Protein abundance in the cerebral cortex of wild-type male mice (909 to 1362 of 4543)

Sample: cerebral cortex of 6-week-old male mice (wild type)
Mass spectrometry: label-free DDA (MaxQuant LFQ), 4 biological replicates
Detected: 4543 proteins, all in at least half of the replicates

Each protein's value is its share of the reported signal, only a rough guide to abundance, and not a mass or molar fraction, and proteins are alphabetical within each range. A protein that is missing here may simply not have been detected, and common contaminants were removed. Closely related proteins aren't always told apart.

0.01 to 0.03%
Aars1 (Alanine--tRNA ligase, cytoplasmic); Abi1 (Abl interactor 1); Abi2 (Abl interactor 2); Ablim2 (Actin-binding LIM protein 2); Abr (Active breakpoint cluster region-related protein); Acaa2 (3-ketoacyl-CoA thiolase, mitochondrial); Acad9 (Complex I assembly factor ACAD9, mitochondrial); Acadm (Medium-chain specific acyl-CoA dehydrogenase, mitochondrial); Acat2 (Acetyl-CoA acetyltransferase, cytosolic); Acly (ATP-citrate synthase); Acot9/Acot10 (Acyl-coenzyme A thioesterase 9, mitochondrial).
Acsbg1 (Long-chain-fatty-acid--CoA ligase ACSBG1); Acss2 (Acetyl-coenzyme A synthetase, cytoplasmic); Acyp1 (Acylphosphatase-1); Adam23 (Disintegrin and metalloproteinase domain-containing protein 23); Add3 (Gamma-adducin); Agap2 (Arf-GAP with GTPase, ANK repeat and PH domain-containing protein 2); Agap3 (Arf-GAP with GTPase, ANK repeat and PH domain-containing protein 3); Agfg1 (Arf-GAP domain and FG repeat-containing protein 1); Agpat1 (1-acyl-sn-glycerol-3-phosphate acyltransferase alpha); Ak4 (Adenylate kinase 4, mitochondrial); Aldh1b1 (Aldehyde dehydrogenase X, mitochondrial).
Aldh1l1 (Cytosolic 10-formyltetrahydrofolate dehydrogenase); Alg2 (Alpha-1,3/1,6-mannosyltransferase ALG2); Alms1 (Centrosome-associated protein ALMS1); Alyref (THO complex subunit 4); Anp32b (Acidic leucine-rich nuclear phosphoprotein 32 family member B); Anxa7 (Annexin A7); Ap1m1 (AP-1 complex subunit mu-1); Ap3m2 (AP-3 complex subunit mu-2); App (Amyloid-beta precursor protein); Arf6 (ADP-ribosylation factor 6); Arfgap1 (ADP-ribosylation factor GTPase-activating protein 1).
Arhgap1 (Rho GTPase-activating protein 1); Arhgap35 (Rho GTPase-activating protein 35); Arhgef2 (Rho guanine nucleotide exchange factor 2); Arl8a (ADP-ribosylation factor-like protein 8A); Arl8b (ADP-ribosylation factor-like protein 8B); Arpp19 (cAMP-regulated phosphoprotein 19); Arrb1 (Beta-arrestin-1); Atad1 (Outer mitochondrial transmembrane helix translocase); Atcay (Caytaxin); Atox1 (Copper transport protein ATOX1); Atp1b3 (Sodium/potassium-transporting ATPase subunit beta-3).
Atp6v1g1 (V-type proton ATPase subunit G 1); Atp8a1 (Phospholipid-transporting ATPase IA); Auh (Methylglutaconyl-CoA hydratase, mitochondrial); Banf1 (Barrier-to-autointegration factor); Btf3l4 (Transcription factor BTF3 homolog 4); Cacng8 (Voltage-dependent calcium channel gamma-8 subunit); Cacybp (Calcyclin-binding protein); Calb2 (Calretinin); Camk1d (Calcium/calmodulin-dependent protein kinase type 1D); Camk4 (Calcium/calmodulin-dependent protein kinase type IV); Capn2 (Calpain-2 catalytic subunit).
Capns1 (Calpain small subunit 1); Caprin1 (Caprin-1); Cask (Peripheral plasma membrane protein CASK); Cbx3 (Chromobox protein homolog 3); Cd9 (CD9 antigen); Cdc37 (Hsp90 co-chaperone Cdc37); Cdh13 (Cadherin-13); Cdipt (CDP-diacylglycerol--inositol 3-phosphatidyltransferase); Cdk5 (Cyclin-dependent kinase 5); Cenpv (Centromere protein V); Chchd3 (MICOS complex subunit Mic19).
Chchd6 (MICOS complex subunit Mic25); Chmp4b (Charged multivesicular body protein 4b); Clasp2 (CLIP-associating protein 2); Cln8 (Protein CLN8); Cnksr2 (Connector enhancer of kinase suppressor of ras 2); Cntnap1 (Contactin-associated protein 1); Copb1 (Coatomer subunit beta); Cope (Coatomer subunit epsilon); Cops2 (COP9 signalosome complex subunit 2); Cops3 (COP9 signalosome complex subunit 3); Cops4 (COP9 signalosome complex subunit 4).
Cops5 (COP9 signalosome complex subunit 5); Cops7a (COP9 signalosome complex subunit 7a); Cpe (Carboxypeptidase E); Cul4a (Cullin-4A); Cyb5r3 (NADH-cytochrome b5 reductase 3); Dars1 (Aspartate--tRNA ligase, cytoplasmic); Ddost (Dolichyl-diphosphooligosaccharide--protein glycosyltransferase 48 kDa subunit); Ddx1 (ATP-dependent RNA helicase DDX1); Ddx3x/D1Pas1 (ATP-dependent RNA helicase DDX3X); Ddx5 (Probable ATP-dependent RNA helicase DDX5); Ddx6 (Probable ATP-dependent RNA helicase DDX6).
Decr1 (2,4-dienoyl-CoA reductase [(3E)-enoyl-CoA-producing], mitochondrial); Dhx36 (ATP-dependent DNA/RNA helicase DHX36); Dhx9 (ATP-dependent RNA helicase A); Dlg3 (Disks large homolog 3); Dnaja2 (DnaJ homolog subfamily A member 2); Dync1i1 (Cytoplasmic dynein 1 intermediate chain 1); Dynlt3 (Dynein light chain Tctex-type 3); Eci1 (Enoyl-CoA delta isomerase 1, mitochondrial); Eif1 (Eukaryotic translation initiation factor 1); Eif3j1/Eif3j2 (Eukaryotic translation initiation factor 3 subunit J-A); Eif4a1 (Eukaryotic initiation factor 4A-I).
Eif4b (Eukaryotic translation initiation factor 4B); Eif4e (Eukaryotic translation initiation factor 4E); Eif4g1 (Eukaryotic translation initiation factor 4 gamma 1); Eif5 (Eukaryotic translation initiation factor 5); Elavl1 (ELAV-like protein 1); Eloc (Elongin-C); Enoph1 (Enolase-phosphatase E1); Enpp6 (Glycerophosphocholine cholinephosphodiesterase ENPP6); Ensa (Alpha-endosulfine); Epb41l2 (Band 4.1-like protein 2); Epdr1 (Mammalian ependymin-related protein 1).
Eprs1 (Bifunctional glutamate/proline--tRNA ligase); Erh (Enhancer of rudimentary homolog); Erp29 (Endoplasmic reticulum resident protein 29); Erp44 (Endoplasmic reticulum resident protein 44); Esyt2 (Extended synaptotagmin-2); Exog (Nuclease EXOG, mitochondrial); Faah (Fatty-acid amide hydrolase 1); Fahd2a (Oxaloacetate tautomerase Fahd2a, mitochondrial); Fam162a (Protein FAM162A); Fbxl16 (F-box/LRR-repeat protein 16); Fbxo2 (F-box only protein 2).
Fis1 (Mitochondrial fission 1 protein); Fkbp2 (Peptidyl-prolyl cis-trans isomerase FKBP2); Fkbp3 (Peptidyl-prolyl cis-trans isomerase FKBP3); Flna (Filamin-A); Flot1 (Flotillin-1); Flot2 (Flotillin-2); Frrs1l (DOMON domain-containing protein FRRS1L); G3bp2 (Ras GTPase-activating protein-binding protein 2); Gabbr2 (Gamma-aminobutyric acid type B receptor subunit 2); Gabra1 (Gamma-aminobutyric acid receptor subunit alpha-1); Gak (Cyclin-G-associated kinase).
Ganab (Neutral alpha-glucosidase AB); Gas7 (Growth arrest-specific protein 7); Get3 (ATPase GET3); Git1 (ARF GTPase-activating protein GIT1); Glrx (Glutaredoxin-1); Gltp (Glycolipid transfer protein); Gmps (GMP synthase [glutamine-hydrolyzing]); Gpr158 (Metabotropic glycine receptor); Gprin1 (G protein-regulated inducer of neurite outgrowth 1); Gps1 (COP9 signalosome complex subunit 1); Gpx4 (Phospholipid hydroperoxide glutathione peroxidase GPX4).
Grb2 (Growth factor receptor-bound protein 2); Grhpr (Glyoxylate reductase/hydroxypyruvate reductase); Grin1 (Glutamate receptor ionotropic, NMDA 1); Gripap1 (GRIP1-associated protein 1); Gsk3a (Glycogen synthase kinase-3 alpha); Gsn (Gelsolin); Gucy1b1 (Guanylate cyclase soluble subunit beta-1); H1-5 (Histone H1.5); Hadh (Hydroxyacyl-coenzyme A dehydrogenase, mitochondrial); Hadhb (Trifunctional enzyme subunit beta, mitochondrial); Hagh (Hydroxyacylglutathione hydrolase, mitochondrial).
Hapln1 (Hyaluronan and proteoglycan link protein 1); Hapln4 (Hyaluronan and proteoglycan link protein 4); Hars1 (Histidine--tRNA ligase, cytoplasmic); Hdgf (Hepatoma-derived growth factor); Hdgfl3 (Hepatoma-derived growth factor-related protein 3); Hepacam (Hepatic and glial cell adhesion molecule); Hint2 (Adenosine 5'-monophosphoramidase HINT2); Hist1h2ap/Hist1h2ao/Hist1h2an/… (Histone H2A type 1-P); Hnrnpdl (Heterogeneous nuclear ribonucleoprotein D-like); Hnrnph1 (Heterogeneous nuclear ribonucleoprotein H); Hnrnpm (Heterogeneous nuclear ribonucleoprotein M).
Hpcal1 (Hippocalcin-like protein 1); Hsd17b12 (Very-long-chain 3-oxoacyl-CoA reductase); Hspa12b (Heat shock 70 kDa protein 12B); Hspa2 (Heat shock-related 70 kDa protein 2); Hyou1 (Hypoxia up-regulated protein 1); Iars2 (Isoleucine--tRNA ligase, mitochondrial); Idh1 (Isocitrate dehydrogenase [NADP] cytoplasmic); Igbp1 (Immunoglobulin-binding protein 1); Inpp1 (Inositol polyphosphate 1-phosphatase); Ipo7 (Importin-7); Iqsec1 (IQ motif and SEC7 domain-containing protein 1).
Itga6 (Integrin alpha-6); Itpa (Inosine triphosphate pyrophosphatase); Itpka (Inositol-trisphosphate 3-kinase A); Ivd (Isovaleryl-CoA dehydrogenase, mitochondrial); Katnb1 (Katanin p80 WD40 repeat-containing subunit B1); Kcna2 (Potassium voltage-gated channel subfamily A member 2); Kctd16 (BTB/POZ domain-containing protein KCTD16); Khdrbs3 (KH domain-containing, RNA-binding, signal transduction-associated protein 3); Khsrp (Far upstream element-binding protein 2); Kif21a (Kinesin-like protein KIF21A); Kif2a (Kinesin-like protein KIF2A).
Kpna3 (Importin subunit alpha-4); Kptn (KICSTOR complex protein kaptin); Kras (GTPase KRas); L1cam (Neural cell adhesion molecule L1); Lama3 (Laminin subunit alpha-3); Lap3 (Cytosol aminopeptidase); Lgalsl (Galectin-related protein); Lin7a (Protein lin-7 homolog A); Lman1 (Protein ERGIC-53); Lmna (Prelamin-A/C); Lmnb1 (Lamin-B1).
Lonp1 (Lon protease homolog, mitochondrial); Lrpprc (Leucine-rich PPR motif-containing protein, mitochondrial); Lta4h (Leukotriene A-4 hydrolase); Lxn (Latexin); M6pr (Cation-dependent mannose-6-phosphate receptor); Macroh2a2 (Core histone macro-H2A.2); Maoa (Amine oxidase [flavin-containing] A); Maob (Amine oxidase [flavin-containing] B); Map6d1 (MAP6 domain-containing protein 1); Mapk3 (Mitogen-activated protein kinase 3); Mapre1 (Microtubule-associated protein RP/EB family member 1).
Mapre2 (Microtubule-associated protein RP/EB family member 2); Marcksl1 (MARCKS-related protein); Mcts1/Mcts2 (Malignant T-cell-amplified sequence 1); Mcu (Calcium uniporter protein, mitochondrial); Me1 (NADP-dependent malic enzyme); Mff (Mitochondrial fission factor); Micos10 (MICOS complex subunit Mic10); Mpi (Mannose-6-phosphate isomerase); Mtarc2 (Mitochondrial amidoxime reducing component 2); Mtch1 (Mitochondrial carrier homolog 1); Mtnd1 (NADH-ubiquinone oxidoreductase chain 1).
Myadm (Myeloid-associated differentiation marker); Myef2 (Myelin expression factor 2); Myh9 (Myosin-9); Myo18a (Unconventional myosin-XVIIIa); Naca (Nascent polypeptide-associated complex subunit alpha); Ncl (Nucleolin); Ndufb7 (NADH dehydrogenase [ubiquinone] 1 beta subcomplex subunit 7); Nebl (LIM zinc-binding domain-containing Nebulette); Nfs1 (Cysteine desulfurase); Ngef (Ephexin-1); Nherf1 (Na(+)/H(+) exchange regulatory cofactor NHE-RF1).
Nlgn3 (Neuroligin-3); Nmt1 (Glycylpeptide N-tetradecanoyltransferase 1); Nomo1 (BOS complex subunit NOMO1); Nrn1 (Neuritin); Nrxn1 (Neurexin-1); Nrxn3 (Neurexin-3); Nsfl1c (NSFL1 cofactor p47); Nt5dc3 (5'-nucleotidase domain-containing protein 3); Ntrk2 (BDNF/NT-3 growth factors receptor); Nudc (Nuclear migration protein nudC); Nudt3 (Diphosphoinositol polyphosphate phosphohydrolase 1).
Oat (Ornithine aminotransferase, mitochondrial); Ociad2 (OCIA domain-containing protein 2); Olfm1 (Noelin); Opalin (Opalin); Pa2g4 (Proliferation-associated protein 2G4); Pabpc1 (Polyadenylate-binding protein 1); Pacs1 (Phosphofurin acidic cluster sorting protein 1); Pals2 (Protein PALS2); Pcca (Propionyl-CoA carboxylase alpha chain, mitochondrial); Pccb (Propionyl-CoA carboxylase beta chain, mitochondrial); Pclo (Protein piccolo).
Pcyox1 (Prenylcysteine oxidase 1); Pcyt2 (Ethanolamine-phosphate cytidylyltransferase); Pde1a (Dual specificity calcium/calmodulin-dependent 3',5'-cyclic nucleotide phosphodiesterase 1A); Pdxp (Chronophin); Pgls (6-phosphogluconolactonase); Pgp (Glycerol-3-phosphate phosphatase); Phpt1 (14 kDa phosphohistidine phosphatase); Pi4ka (Phosphatidylinositol 4-kinase alpha); Pip4k2b (Phosphatidylinositol 5-phosphate 4-kinase type-2 beta); Plcxd3 (PI-PLC X domain-containing protein 3); Plpp3 (Phospholipid phosphatase 3).
Pls3 (Plastin-3); Polr2h (DNA-directed RNA polymerases I, II, and III subunit RPABC3); Por (NADPH--cytochrome P450 reductase); Ppa2 (Inorganic pyrophosphatase 2, mitochondrial); Ppfia3 (Liprin-alpha-3); Ppib (Peptidyl-prolyl cis-trans isomerase B); Ppid (Peptidyl-prolyl cis-trans isomerase D); Ppm1h (Protein phosphatase 1H); Ppme1 (Protein phosphatase methylesterase 1); Ppp1ca (Serine/threonine-protein phosphatase PP1-alpha catalytic subunit); Ppp1r2 (Protein phosphatase inhibitor 2).
Ppp2r5c (Serine/threonine-protein phosphatase 2A 56 kDa regulatory subunit gamma isoform); Ppp2r5e (Serine/threonine-protein phosphatase 2A 56 kDa regulatory subunit epsilon isoform); Prps1 (Ribose-phosphate pyrophosphokinase 1); Prxl2a (Peroxiredoxin-like 2A); Psip1 (PC4 and SFRS1-interacting protein); Psmb3 (Proteasome subunit beta type-3); Psmb7 (Proteasome subunit beta type-7); Psmc1 (26S proteasome regulatory subunit 4); Psmc3 (26S proteasome regulatory subunit 6A); Psmc4 (26S proteasome regulatory subunit 6B); Psmc5 (26S proteasome regulatory subunit 8).
Psmd11 (26S proteasome non-ATPase regulatory subunit 11); Psmd13 (26S proteasome non-ATPase regulatory subunit 13); Psmd14 (26S proteasome non-ATPase regulatory subunit 14); Psmd2 (26S proteasome non-ATPase regulatory subunit 2); Psmd3 (26S proteasome non-ATPase regulatory subunit 3); Psmd4 (26S proteasome non-ATPase regulatory subunit 4); Psmd7 (26S proteasome non-ATPase regulatory subunit 7); Psme2 (Proteasome activator complex subunit 2); Ptbp2 (Polypyrimidine tract-binding protein 2); Ptprd (Receptor-type tyrosine-protein phosphatase delta); Ptprs (Receptor-type tyrosine-protein phosphatase S).
Pvalb (Parvalbumin alpha); Pzp (Pregnancy zone protein); Rab18 (Ras-related protein Rab-18); Rab35 (Ras-related protein Rab-35); Rab5b (Ras-related protein Rab-5B); Rab5c (Ras-related protein Rab-5C); Rab6a (Ras-related protein Rab-6A); Rab6b (Ras-related protein Rab-6B); Rad23b (UV excision repair protein RAD23 homolog B); Rap2a (Ras-related protein Rap-2a); Rap2b (Ras-related protein Rap-2b).
Rapgef4 (Rap guanine nucleotide exchange factor 4); Rars1 (Arginine--tRNA ligase, cytoplasmic); Rasal1 (RasGAP-activating-like protein 1); Rcn2 (Reticulocalbin-2); Reep5 (Receptor expression-enhancing protein 5); Relch (RAB11-binding protein RELCH); Rgs6 (Regulator of G-protein signaling 6); Rgs7bp (Regulator of G-protein signaling 7-binding protein); Rida (2-iminobutanoate/2-iminopropanoate deaminase); Rock2 (Rho-associated protein kinase 2); Rpl10/Rpl10l (Large ribosomal subunit protein uL16).
Rpl18a (Large ribosomal subunit protein eL20); Rpl19 (Large ribosomal subunit protein eL19); Rpl23 (Large ribosomal subunit protein uL14); Rpl26 (Large ribosomal subunit protein uL24); Rpl28 (Large ribosomal subunit protein eL28); Rpl30 (Large ribosomal subunit protein eL30); Rpl31 (Large ribosomal subunit protein eL31); Rpl32 (Large ribosomal subunit protein eL32); Rpl34 (Large ribosomal subunit protein eL34); Rpl35a (Large ribosomal subunit protein eL33); Rpl9 (Large ribosomal subunit protein uL6).
Rpn1 (Dolichyl-diphosphooligosaccharide--protein glycosyltransferase subunit 1); Rpn2 (Dolichyl-diphosphooligosaccharide--protein glycosyltransferase subunit 2); Rps10 (Small ribosomal subunit protein eS10); Rps11 (Small ribosomal subunit protein uS17); Rps12 (Small ribosomal subunit protein eS12); Rps21 (Small ribosomal subunit protein eS21); Rps23 (Small ribosomal subunit protein uS12); Rps26 (Small ribosomal subunit protein eS26); Rps27 (Small ribosomal subunit protein eS27); Rps28 (Small ribosomal subunit protein eS28); Rps5 (Small ribosomal subunit protein uS7).
S100a13 (Protein S100-A13); Scn2b (Sodium channel regulatory subunit beta-2); Sdhd (Succinate dehydrogenase [ubiquinone] cytochrome b small subunit, mitochondrial); Sec13 (Protein SEC13 homolog); Sec22b (Vesicle-trafficking protein SEC22b); Septin9 (Septin-9); Serbp1 (SERPINE1 mRNA-binding protein 1); Setd7 (Histone-lysine N-methyltransferase SETD7); Sh3bgrl2 (SH3 domain-binding glutamic acid-rich-like protein 2); Slc17a6 (Vesicular glutamate transporter 2); Slc1a4 (Neutral amino acid transporter A).
Slc30a3 (Probable proton-coupled zinc antiporter SLC30A3); Slc38a3 (Sodium-coupled neutral amino acid transporter 3); Smap1 (Stromal membrane-associated protein 1); Sms (Spermine synthase); Snap47 (Synaptosomal-associated protein 47); Snrpb/Snrpn (Small nuclear ribonucleoprotein-associated protein B); Snrpd1 (Small nuclear ribonucleoprotein Sm D1); Snrpd3 (Small nuclear ribonucleoprotein Sm D3); Sort1 (Sortilin); Srpk2 (SRSF protein kinase 2); Srsf2 (Serine/arginine-rich splicing factor 2).
Srsf7 (Serine/arginine-rich splicing factor 7); Stk32c (Serine/threonine-protein kinase 32C); Stk39 (STE20/SPS1-related proline-alanine-rich protein kinase); Strap (Serine-threonine kinase receptor-associated protein); Stx7 (Syntaxin-7); Syt2 (Synaptotagmin-2); Tardbp (TAR DNA-binding protein 43); Tbc1d24 (TBC1 domain family member 24); Tbc1d9b (TBC1 domain family member 9B); Tecr (Very-long-chain enoyl-CoA reductase); Thop1 (Thimet oligopeptidase).
Timm13 (Mitochondrial import inner membrane translocase subunit Tim13); Tln2 (Talin-2); Tmed10 (Transmembrane emp24 domain-containing protein 10); Tmed9 (Transmembrane emp24 domain-containing protein 9); Tmem14c (Transmembrane protein 14C); Tmsb4x (Thymosin beta-4); Tomm20 (Mitochondrial import receptor subunit TOM20 homolog); Tomm40 (Mitochondrial import receptor subunit TOM40 homolog); Tomm7 (Mitochondrial import receptor subunit TOM7 homolog); Tpm1 (Tropomyosin alpha-1 chain); Tpp2 (Tripeptidyl-peptidase 2).
Trim2 (Tripartite motif-containing protein 2); Trio (Triple functional domain protein); Tsn (Translin); Tspan2 (Tetraspanin-2); Tst (Thiosulfate sulfurtransferase); Txn2 (Thioredoxin, mitochondrial); Txndc17 (Thioredoxin domain-containing protein 17); Ube2m (NEDD8-conjugating enzyme Ubc12); Ube2v1 (Ubiquitin-conjugating enzyme E2 variant 1); Ubqln1 (Ubiquilin-1); Ubr4 (E3 ubiquitin-protein ligase UBR4).
Uchl3/Uchl4 (Ubiquitin carboxyl-terminal hydrolase isozyme L3); Ugp2 (UTP--glucose-1-phosphate uridylyltransferase); Usp14 (Ubiquitin carboxyl-terminal hydrolase 14); Vat1l (Synaptic vesicle membrane protein VAT-1 homolog-like); Vcan (Versican core protein); Vim (Vimentin); Vps29 (Vacuolar protein sorting-associated protein 29); Wars1 (Tryptophan--tRNA ligase, cytoplasmic); Wbp2 (WW domain-binding protein 2); Wdr37 (WD repeat-containing protein 37); Xpo1 (Exportin-1).

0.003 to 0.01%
Aifm1 (Apoptosis-inducing factor 1, mitochondrial); Arl3 (ADP-ribosylation factor-like protein 3); Atp5if1 (ATPase inhibitor, mitochondrial); Bphl (Serine hydrolase BPHL); C2cd2l (Phospholipid transfer protein C2CD2L); Ccdc136 (Coiled-coil domain-containing protein 136); Clec16a (Protein CLEC16A); Clu (Clusterin); Coro2b (Coronin-2B); Cul3 (Cullin-3); Dazap1 (DAZ-associated protein 1); Eif2s1 (Eukaryotic translation initiation factor 2 subunit 1); Eif3d (Eukaryotic translation initiation factor 3 subunit D); Ewsr1 (RNA-binding protein EWS); Hibadh (3-hydroxyisobutyrate dehydrogenase, mitochondrial); Hmox2 (Heme oxygenase 2); Hnrnpll (Heterogeneous nuclear ribonucleoprotein L-like); Hnrnpul2 (Heterogeneous nuclear ribonucleoprotein U-like protein 2); Ide (Insulin-degrading enzyme).
Lrfn2 (Leucine-rich repeat and fibronectin type-III domain-containing protein 2); Lrrc57 (Leucine-rich repeat-containing protein 57); Lrrc59 (Leucine-rich repeat-containing protein 59); Lrrc7 (Leucine-rich repeat-containing protein 7); Lynx1 (Ly-6/neurotoxin-like protein 1); Mapk10 (Mitogen-activated protein kinase 10); Mylk (Myosin light chain kinase, smooth muscle); Nfu1 (NFU1 iron-sulfur cluster scaffold homolog, mitochondrial); Nptxr (Neuronal pentraxin receptor); Paics (Bifunctional phosphoribosylaminoimidazole carboxylase/phosphoribosylaminoimidazole succinocarboxamide synthetase); Phactr1 (Phosphatase and actin regulator 1); Pip4k2a (Phosphatidylinositol 5-phosphate 4-kinase type-2 alpha); Pmpca (Mitochondrial-processing peptidase subunit alpha); Ppox (Protoporphyrinogen oxidase); Rheb (GTP-binding protein Rheb); Sacm1l (Phosphatidylinositol-3-phosphatase SAC1); Scn1b (Sodium channel regulatory subunit beta-1); Shank3 (SH3 and multiple ankyrin repeat domains protein 3); Slc25a1 (Tricarboxylate transport protein, mitochondrial).
Slc25a46 (Mitochondrial outer membrane protein SLC25A46); Spr (Sepiapterin reductase); Syt5 (Synaptotagmin-5); Tmx2 (Thioredoxin-related transmembrane protein 2); Tprg1l (Tumor protein p63-regulated gene 1-like protein); Trank1 (TPR and ankyrin repeat-containing protein 1); Ube2o ((E3-independent) E2 ubiquitin-conjugating enzyme UBE2O); Vta1 (Vacuolar protein sorting-associated protein VTA1 homolog); Zw10 (Centromere/kinetochore protein zw10 homolog).